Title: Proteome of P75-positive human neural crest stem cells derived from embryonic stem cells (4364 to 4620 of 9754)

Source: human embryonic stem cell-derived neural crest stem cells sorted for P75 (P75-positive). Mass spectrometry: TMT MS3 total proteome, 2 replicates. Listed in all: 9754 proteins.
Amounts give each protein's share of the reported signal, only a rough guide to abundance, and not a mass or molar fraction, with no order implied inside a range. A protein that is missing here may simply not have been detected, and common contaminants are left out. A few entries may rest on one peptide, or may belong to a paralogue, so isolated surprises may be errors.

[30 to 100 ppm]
Gene,Accession,Protein
ABHD11,Q8NFV4,sn-1-specific diacylglycerol lipase ABHD11
ABI1,Q8IZP0,Abl interactor 1
ABL1,P00519,Tyrosine-protein kinase ABL1
ACSF3,Q4G176,"Malonate--CoA ligase ACSF3, mitochondrial"
ADAM9,Q13443,Disintegrin and metalloproteinase domain-containing protein 9
AFF4,Q9UHB7,AF4/FMR2 family member 4
AKT3,Q9Y243,RAC-gamma serine/threonine-protein kinase
ALG6,Q9Y672,"Dolichyl pyrophosphate Man9GlcNAc2 alpha-1,3-glucosyltransferase"
ALS2,Q96Q42,Alsin
ANAPC5,Q9UJX4,Anaphase-promoting complex subunit 5
APLP2,Q06481,Amyloid beta precursor like protein 2
APOOL,Q6UXV4,MICOS complex subunit MIC27
ARHGEF6,Q15052,Rho guanine nucleotide exchange factor 6
ARL2,P36404,ADP-ribosylation factor-like protein 2
ASDURF,L0R819,ASNSD1 upstream open reading frame protein
ATP6V0A2,Q9Y487,V-type proton ATPase 116 kDa subunit a 2
BAG1,Q99933,BAG family molecular chaperone regulator 1
BAX,Q07812,Apoptosis regulator BAX
BBS4,Q96RK4,BBSome complex member BBS4
BCL2L13,Q9BXK5,Bcl-2-like protein 13
BRD9,Q9H8M2,Bromodomain-containing protein 9
C18orf32,Q8TCD1,UPF0729 protein C18orf32
C4A,P0C0L4,Complement C4-A
C5orf22,Q49AR2,UPF0489 protein C5orf22
CACTIN,Q8WUQ7,Splicing factor Cactin
CALCOCO1,Q9P1Z2,Calcium-binding and coiled-coil domain-containing protein 1
CASP7,P55210,Caspase-7
CAV1,Q03135,Caveolin-1
CCDC90B,Q9GZT6,"Coiled-coil domain-containing protein 90B, mitochondrial"
CCNY,Q8ND76,Cyclin-Y
CD200,P41217,OX-2 membrane glycoprotein
CDC7,O00311,Cell division cycle 7-related protein kinase
CDR2L,Q86X02,Cerebellar degeneration-related protein 2-like
CELSR2,Q9HCU4,Cadherin EGF LAG seven-pass G-type receptor 2
CETN3,O15182,Centrin-3
CFAP298,P57076,Cilia- and flagella-associated protein 298
CGNL1,Q0VF96,Cingulin-like protein 1
CHML,P26374,Rab proteins geranylgeranyltransferase component A 2
CHMP6,Q96FZ7,Charged multivesicular body protein 6
CHTF18,Q8WVB6,Chromosome transmission fidelity protein 18 homolog
CHURC1,Q8WUH1,Protein Churchill
CNRIP1,Q96F85,CB1 cannabinoid receptor-interacting protein 1
COA7,Q96BR5,Cytochrome c oxidase assembly factor 7
COQ8B,Q96D53,"Atypical kinase COQ8B, mitochondrial"
CORO2B,Q9UQ03,Coronin-2B
CXXC1,Q9P0U4,CXXC-type zinc finger protein 1
CYB5A,P00167,Cytochrome b5
CYTH3,O43739,Cytohesin-3
DDT,P30046,D-dopachrome decarboxylase
DENND4C,Q5VZ89,DENN domain-containing protein 4C
DESI2,Q9BSY9,Deubiquitinase DESI2
DGCR8,Q8WYQ5,Microprocessor complex subunit DGCR8
DGLUCY,Q7Z3D6,"D-glutamate cyclase, mitochondrial"
DLG3,Q92796,Disks large homolog 3
DMXL1,Q9Y485,DmX-like protein 1
DNAJA3,Q96EY1,"DnaJ homolog subfamily A member 3, mitochondrial"
DNAJB14,Q8TBM8,DnaJ homolog subfamily B member 14
DNAJB5,O75953,DnaJ homolog subfamily B member 5
DNMBP,Q6XZF7,Dynamin-binding protein
DPH5,Q9H2P9,Diphthine methyl ester synthase
DSN1,Q9H410,Kinetochore-associated protein DSN1 homolog
DTD1,Q8TEA8,D-aminoacyl-tRNA deacylase 1
EAPP,Q56P03,E2F-associated phosphoprotein
ECT2,Q9H8V3,Protein ECT2
EMC4,Q5J8M3,ER membrane protein complex subunit 4
ERG28,Q9UKR5,Ergosterol biosynthetic protein 28 homolog
EXOC6,Q8TAG9,Exocyst complex component 6
FAM110B,Q8TC76,Protein FAM110B
FAM120B,Q96EK7,Constitutive coactivator of peroxisome proliferator-activated receptor gamma
FAM76A,Q8TAV0,Protein FAM76A
FASTKD2,Q9NYY8,"FAST kinase domain-containing protein 2, mitochondrial"
FBLL1,A6NHQ2,RNA 2'-O-methyltransferase FBLL1
FBLN1,P23142,Fibulin-1
FGF2,P09038,Fibroblast growth factor 2
FGFBP3,Q8TAT2,Fibroblast growth factor-binding protein 3
FIG4,Q92562,Polyphosphoinositide phosphatase
FRA10AC1,Q70Z53,Protein FRA10AC1
GALNT1,Q10472,Polypeptide N-acetylgalactosaminyltransferase 1
GGA1,Q9UJY5,ADP-ribosylation factor-binding protein GGA1
GNL3L,Q9NVN8,Guanine nucleotide-binding protein-like 3-like protein
GNPDA2,Q8TDQ7,Glucosamine-6-phosphate deaminase 2
GPATCH4,Q5T3I0,G patch domain-containing protein 4
GPR107,Q5VW38,Protein GPR107
GSK3B,P49841,Glycogen synthase kinase-3 beta
HDAC6,Q9UBN7,Protein deacetylase HDAC6
HDAC8,Q9BY41,Histone deacetylase 8
HEATR5A,Q86XA9,HEAT repeat-containing protein 5A
HERC1,Q15751,Probable E3 ubiquitin-protein ligase HERC1
HLA-A,P04439,"HLA class I histocompatibility antigen, A alpha chain"
HLCS,P50747,Biotin--protein ligase
HM13,Q8TCT9,Signal peptide peptidase
HS1BP3,Q53T59,HCLS1-binding protein 3
HSF1,Q00613,Heat shock factor protein 1
IDH3G,P51553,"Isocitrate dehydrogenase [NAD] subunit gamma, mitochondrial"
IGSF8,Q969P0,Immunoglobulin superfamily member 8
INTS10,Q9NVR2,Integrator complex subunit 10
ISG15,P05161,Ubiquitin-like protein ISG15
ISG20L2,Q9H9L3,Interferon-stimulated 20 kDa exonuclease-like 2
ITGA11,Q9UKX5,Integrin alpha-11
ITSN2,Q9NZM3,Intersectin-2
IVNS1ABP,Q9Y6Y0,Influenza virus NS1A-binding protein
JAGN1,Q8N5M9,Protein jagunal homolog 1
JMJD6,Q6NYC1,Bifunctional arginine demethylase and lysyl-hydroxylase JMJD6
KAT6A,Q92794,Histone acetyltransferase KAT6A
KDM4B,O94953,Lysine-specific demethylase 4B
KIF1C,O43896,Kinesin-like protein KIF1C
KLHL22,Q53GT1,Kelch-like protein 22
KLHL4,Q9C0H6,Kelch-like protein 4
KRAS,P01116,GTPase KRas
L3MBTL3,Q96JM7,Lethal(3)malignant brain tumor-like protein 3
LANCL2,Q9NS86,LanC-like protein 2
LIMK1,P53667,LIM domain kinase 1
LMAN2L,Q9H0V9,VIP36-like protein
LRSAM1,Q6UWE0,E3 ubiquitin-protein ligase LRSAM1
LSM12,Q3MHD2,Protein LSM12
LYRM7,Q5U5X0,Complex III assembly factor LYRM7
MALT1,Q9UDY8,Mucosa-associated lymphoid tissue lymphoma translocation protein 1
MAN1A2,O60476,"Mannosyl-oligosaccharide 1,2-alpha-mannosidase IB"
MAN1B1,Q9UKM7,"Endoplasmic reticulum mannosyl-oligosaccharide 1,2-alpha-mannosidase"
MARF1,Q9Y4F3,Meiosis regulator and mRNA stability factor 1
MCRS1,Q96EZ8,Microspherule protein 1
MDP1,Q86V88,Magnesium-dependent phosphatase 1
MELK,Q14680,Maternal embryonic leucine zipper kinase
METTL1,Q9UBP6,tRNA (guanine-N(7)-)-methyltransferase
METTL2B,Q6P1Q9,tRNA N(3)-cytidine methyltransferase METTL2B
Mgu,P10746,Uroporphyrinogen-III synthase
MIDEAS,Q6PJG2,Mitotic deacetylase-associated SANT domain protein
MIEF1,Q9NQG6,Mitochondrial dynamics protein MIEF1
MMGT1,Q8N4V1,ER membrane protein complex subunit 5
MRPL33,O75394,Large ribosomal subunit protein bL33m
MRPL51,Q4U2R6,Large ribosomal subunit protein mL51
MRPL53,Q96EL3,Large ribosomal subunit protein mL53
MRPS25,P82663,Small ribosomal subunit protein mS25
MVP,Q14764,Major vault protein
MYD88,Q99836,Myeloid differentiation primary response protein MyD88
MYH1,P12882,Myosin-1
NCOA6,Q14686,Nuclear receptor coactivator 6
NDRG1,Q92597,Protein NDRG1
NDUFB5,O43674,"NADH dehydrogenase [ubiquinone] 1 beta subcomplex subunit 5, mitochondrial"
NECAP1,Q8NC96,Adaptin ear-binding coat-associated protein 1
NFXL1,Q6ZNB6,NF-X1-type zinc finger protein NFXL1
NHEJ1,Q9H9Q4,Non-homologous end-joining factor 1
NHERF2,Q15599,Na(+)/H(+) exchange regulatory cofactor NHE-RF2
NOP16,Q9Y3C1,Nucleolar protein 16
PAG1,Q9NWQ8,Phosphoprotein associated with glycosphingolipid-enriched microdomains 1
PARG,Q86W56,Poly(ADP-ribose) glycohydrolase
PCGF2,P35227,Polycomb group RING finger protein 2
PCNT,O95613,Pericentrin
PCYOX1L,Q8NBM8,Prenylcysteine oxidase 1-like
PDLIM2,Q96JY6,PDZ and LIM domain protein 2
PEX5,P50542,Peroxisomal targeting signal 1 receptor
PFKFB4,Q16877,"6-phosphofructo-2-kinase/fructose-2,6-bisphosphatase 4"
PKP4,Q99569,Plakophilin-4
PLPP6,Q8IY26,Polyisoprenoid diphosphate/phosphate phosphohydrolase PLPP6
PLXDC2,Q6UX71,Plexin domain-containing protein 2
PMM1,Q92871,Phosphomannomutase 1
POLD2,P49005,DNA polymerase delta subunit 2
POLR2M,P0CAP2,DNA-directed RNA polymerase II subunit GRINL1A
PPP1R9A,Q9ULJ8,Neurabin-1
PRKAB2,O43741,5'-AMP-activated protein kinase subunit beta-2
QRSL1,Q9H0R6,"Glutamyl-tRNA(Gln) amidotransferase subunit A, mitochondrial"
QSOX2,Q6ZRP7,Sulfhydryl oxidase 2
RAB6B,Q9NRW1,Ras-related protein Rab-6B
RALGAPA2,Q2PPJ7,Ral GTPase-activating protein subunit alpha-2
RAP2C,Q9Y3L5,Ras-related protein Rap-2c
RBM33,Q96EV2,RNA-binding protein 33
RBMS3,Q6XE24,"RNA-binding motif, single-stranded-interacting protein 3"
RBPMS,Q93062,RNA-binding protein with multiple splicing
RENBP,P51606,N-acylglucosamine 2-epimerase
REPIN1,Q9BWE0,DNA-binding protein REPIN1
RETSAT,Q6NUM9,"All-trans-retinol 13,14-reductase"
RFTN2,Q52LD8,Raftlin-2
RFX1,P22670,MHC class II regulatory factor RFX1
RHOA,P61586,Transforming protein RhoA
RHOB,P62745,Rho-related GTP-binding protein RhoB
RING1,Q06587,E3 ubiquitin-protein ligase RING1
RIOK1,Q9BRS2,Serine/threonine-protein kinase RIO1
RMDN3,Q96TC7,Regulator of microtubule dynamics protein 3
RMND1,Q9NWS8,Required for meiotic nuclear division protein 1 homolog
RNASET2,O00584,Ribonuclease T2
RPL39P5,Q59GN2,Putative ribosomal protein eL39-like 5
RTCA,O00442,RNA 3'-terminal phosphate cyclase
RXRB,P28702,Retinoic acid receptor RXR-beta
SAAL1,Q96ER3,Protein SAAL1
SAP30,O75446,Histone deacetylase complex subunit SAP30
SCARB1,Q8WTV0,Scavenger receptor class B member 1
SCO1,O75880,"Protein SCO1 homolog, mitochondrial"
SCUBE3,Q8IX30,"Signal peptide, CUB and EGF-like domain-containing protein 3"
SENP1,Q9P0U3,Sentrin-specific protease 1
SENP7,Q9BQF6,Sentrin-specific protease 7
SETD7,Q8WTS6,Histone-lysine N-methyltransferase SETD7
SHOC2,Q9UQ13,Leucine-rich repeat protein SHOC-2
SHROOM2,Q13796,Protein Shroom2
SIRT3,Q9NTG7,"NAD-dependent protein deacetylase sirtuin-3, mitochondrial"
SLC25A15,Q9Y619,Mitochondrial ornithine transporter 1
SLC25A4,P12235,ADP/ATP translocase 1
SLC33A1,O00400,Acetyl-coenzyme A transporter 1
SLC37A4,O43826,Glucose-6-phosphate exchanger SLC37A4
SMAP1,Q8IYB5,Stromal membrane-associated protein 1
SNAPC4,Q5SXM2,snRNA-activating protein complex subunit 4
SOS1,Q07889,Son of sevenless homolog 1
SPECC1,Q5M775,Cytospin-B
SPG11,Q96JI7,Spatacsin
SPTLC2,O15270,Serine palmitoyltransferase 2
SPTY2D1,Q68D10,Protein SPT2 homolog
SRA1,Q9HD15,Steroid receptor RNA activator 1
SRSF8,Q9BRL6,Serine/arginine-rich splicing factor 8
SSBP4,Q9BWG4,Single-stranded DNA-binding protein 4
STEEP1,Q9H5V9,STING ER exit protein
SYNPO,Q8N3V7,Synaptopodin
TAF2,Q6P1X5,Transcription initiation factor TFIID subunit 2
TARS3,A2RTX5,"Threonine--tRNA ligase 2, cytoplasmic"
TBC1D8B,Q0IIM8,TBC1 domain family member 8B
TBPL1,P62380,TATA box-binding protein-like 1
TEAD2,Q15562,Transcriptional enhancer factor TEF-4
TFAP2B,Q92481,Transcription factor AP-2-beta
TFB2M,Q9H5Q4,"Dimethyladenosine transferase 2, mitochondrial"
TMCO3,Q6UWJ1,Transmembrane and coiled-coil domain-containing protein 3
TMEM131,Q92545,Transmembrane protein 131
TMEM192,Q8IY95,Transmembrane protein 192
TMEM201,Q5SNT2,Transmembrane protein 201
TMEM245,Q9H330,Transmembrane protein 245
TMEM68,Q96MH6,DGAT1/2-independent enzyme synthesizing storage lipids
TMEM9B,Q9NQ34,Transmembrane protein 9B
TOR1A,O14656,Torsin-1A
TP53RK,Q96S44,EKC/KEOPS complex subunit TP53RK
TRAPPC5,Q8IUR0,Trafficking protein particle complex subunit 5
TRIAP1,O43715,TP53-regulated inhibitor of apoptosis 1
TRNAU1AP,Q9NX07,tRNA selenocysteine 1-associated protein 1
UBAC2,Q8NBM4,Ubiquitin-associated domain-containing protein 2
UBE2E3,Q969T4,Ubiquitin-conjugating enzyme E2 E3
UBE2F,Q969M7,NEDD8-conjugating enzyme UBE2F
UBL5,Q9BZL1,Ubiquitin-like protein 5
UPP1,Q16831,Uridine phosphorylase 1
UQCRQ,O14949,Cytochrome b-c1 complex subunit 8
USP13,Q92995,Ubiquitin carboxyl-terminal hydrolase 13
USP16,Q9Y5T5,Ubiquitin carboxyl-terminal hydrolase 16
USP19,O94966,Ubiquitin carboxyl-terminal hydrolase 19
UXS1,Q8NBZ7,UDP-glucuronic acid decarboxylase 1
VARS2,Q5ST30,"Valine--tRNA ligase, mitochondrial"
VWA1,Q6PCB0,von Willebrand factor A domain-containing protein 1
WDR74,Q6RFH5,WD repeat-containing protein 74
WDR77,Q9BQA1,Methylosome protein WDR77
WIPF2,Q8TF74,WAS/WASL-interacting protein family member 2
XRCC4,Q13426,DNA repair protein XRCC4
YIF1A,O95070,Protein YIF1A
YJU2,Q9BW85,Splicing factor YJU2
ZBED1,O96006,E3 SUMO-protein ligase ZBED1
ZBED4,O75132,Zinc finger BED domain-containing protein 4
ZBTB14,O43829,Zinc finger and BTB domain-containing protein 14
ZGPAT,Q8N5A5,Zinc finger CCCH-type with G patch domain-containing protein
ZHX2,Q9Y6X8,Zinc fingers and homeoboxes protein 2
ZNF292,O60281,Zinc finger protein 292
ZNF592,Q92610,Zinc finger protein 592
ZNF706,Q9Y5V0,Zinc finger protein 706
ZNF768,Q9H5H4,Zinc finger protein 768
ZNF91,Q05481,Zinc finger protein 91